Crygs Gamma-crystallin S in Mus musculus [O35486]

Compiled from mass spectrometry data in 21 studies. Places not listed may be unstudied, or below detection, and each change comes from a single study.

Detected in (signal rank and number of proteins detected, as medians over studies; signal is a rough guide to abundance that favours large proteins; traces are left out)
* lens fiber cells — rank 14 of 2300 (1 study)
* lens — rank 44 of 3100 (2 studies, 26 to 63)
* cornea (Mus musculus with Homo sapiens) — rank 110 of 830 (1 study)
* retina — rank 540 of 3800 (10 studies, middle half 470 to 830)
* cornea — rank 570 of 1100 (1 study)
* neural retina — rank 1400 of 5300 (1 study)
* thoracic aorta — rank 3300 of 7900 (1 study)
* sciatic nerve — rank 4100 of 7000 (3 studies, 2500 to 4900)

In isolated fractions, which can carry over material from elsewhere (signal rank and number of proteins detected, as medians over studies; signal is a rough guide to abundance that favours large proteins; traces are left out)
* lens, membranes — rank 16 of 330 (1 study)
* lens, cytoskeleton — rank 17 of 200 (1 study)

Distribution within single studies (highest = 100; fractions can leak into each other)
* sciatic nerve 100

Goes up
* postnatal day 1 vs embryonic day 15.5, wild type [whole lenses of postnatal day 1 C57BL/6J mice vs whole lenses of embryonic day 15.5 C57BL/6J mice]: 7.9-fold (n=3)
* postnatal day 30 vs postnatal day 1, wild type [whole lenses of postnatal day 30 C57BL/6J mice vs whole lenses of postnatal day 1 C57BL/6J mice]: 15-fold (n=3)

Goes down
* K6W-Ub transgenic vs wild type, at postnatal day 1 [whole lenses of postnatal day 1 C57BL/6J mice]: 1.9-fold (n=3)
* spared nerve injury vs sham surgery, 14 days after [sciatic nerve of 4-week-old male mice]: 2.1-fold (n=6)